**MSA1 – G1-specific transcription factors activator MSA1 in Saccharomyces cerevisiae**

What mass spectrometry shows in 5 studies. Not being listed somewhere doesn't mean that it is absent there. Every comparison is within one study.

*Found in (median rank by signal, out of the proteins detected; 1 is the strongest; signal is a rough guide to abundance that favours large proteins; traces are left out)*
- cultured cells; no. 2900 of 4100 (1 study)

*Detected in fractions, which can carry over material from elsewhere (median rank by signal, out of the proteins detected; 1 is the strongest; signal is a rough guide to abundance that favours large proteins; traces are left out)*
- cultured cells, chromatin; no. 1100 of 4000 (1 study)

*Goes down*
- chromatin fraction of alpha-factor G1-arrested Saccharomyces cerevisiae cells | Zeocin vs untreated, in wild-type cells | 2-fold (n=3)

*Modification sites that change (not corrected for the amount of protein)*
- S122 phosphorylation (Q08471): Saccharomyces cerevisiae wild-type cells grown in synthetic dextrose complete medium | nitrogen starvation vs exponential growth, wild type | 3.7-fold lower (n=6)
- S167 phosphorylation (Q08471): Saccharomyces cerevisiae cells grown in synthetic dextrose complete medium | rim15 deletion vs wild type, both treated with rapamycin for 1 h | 3.2-fold lower (n=3)
- S167 phosphorylation (Q08471): W303 Saccharomyces cerevisiae cells synchronized in G1 with alpha factor and released | nocodazole mitotic arrest (90 min) vs early S-phase (30 min) after release from G1 | 5.1-fold lower (n=3)
- S167 phosphorylation (Q08471): Saccharomyces cerevisiae wild-type cells grown in synthetic dextrose complete medium | nitrogen starvation vs exponential growth, wild type | 2.4-fold lower (n=6)
- S24 phosphorylation (Q08471): Saccharomyces cerevisiae wild-type cells grown in synthetic dextrose complete medium | nitrogen starvation vs exponential growth, wild type | 3.2-fold lower (n=6)
- S268 phosphorylation (Q08471): Saccharomyces cerevisiae wild-type cells grown in synthetic dextrose complete medium | nitrogen starvation vs exponential growth, wild type | 1.6-fold higher (n=6)
- S505 phosphorylation (Q08471): Saccharomyces cerevisiae wild-type cells grown in synthetic dextrose complete medium | nitrogen starvation vs exponential growth, wild type | 4.9-fold lower (n=6)
- S52 phosphorylation (Q08471): Saccharomyces cerevisiae cells grown in synthetic dextrose complete medium | rim15 deletion vs wild type, both treated with rapamycin for 1 h | 8.6-fold lower (n=3)
- S52 phosphorylation (Q08471): Saccharomyces cerevisiae wild-type cells grown in synthetic dextrose complete medium | nitrogen starvation vs exponential growth, wild type | 4.6-fold lower (n=6)
- S54 phosphorylation (Q08471): W303 Saccharomyces cerevisiae cells synchronized in G1 with alpha factor and released | nocodazole mitotic arrest (90 min) vs early S-phase (30 min) after release from G1 | 1.7-fold lower (n=3)
- S54 phosphorylation (Q08471): Saccharomyces cerevisiae wild-type cells grown in synthetic dextrose complete medium | nitrogen starvation vs exponential growth, wild type | 3.1-fold lower (n=6)
- S581 phosphorylation (Q08471): Saccharomyces cerevisiae wild-type cells grown in synthetic dextrose complete medium | nitrogen starvation vs exponential growth, wild type | 4.2-fold lower (n=6)
- S600 phosphorylation (Q08471): Saccharomyces cerevisiae wild-type cells grown in synthetic dextrose complete medium | nitrogen starvation vs exponential growth, wild type | 2-fold lower (n=6)
- S601 phosphorylation (Q08471): Saccharomyces cerevisiae wild-type cells grown in synthetic dextrose complete medium | nitrogen starvation vs exponential growth, wild type | 2.3-fold lower (n=6)
- T292 phosphorylation (Q08471): Saccharomyces cerevisiae wild-type cells grown in synthetic dextrose complete medium | nitrogen starvation vs exponential growth, wild type | 5.9-fold lower (n=6)
- T397 phosphorylation (Q08471): Saccharomyces cerevisiae wild-type cells grown in synthetic dextrose complete medium | nitrogen starvation vs exponential growth, wild type | 7.1-fold lower (n=6)
- T84 phosphorylation (Q08471): W303 Saccharomyces cerevisiae cells synchronized in G1 with alpha factor and released | nocodazole mitotic arrest (90 min) vs early S-phase (30 min) after release from G1 | 2.2-fold lower (n=3)
- T84 phosphorylation (Q08471): Saccharomyces cerevisiae wild-type cells grown in synthetic dextrose complete medium | nitrogen starvation vs exponential growth, wild type | 3.8-fold lower (n=6)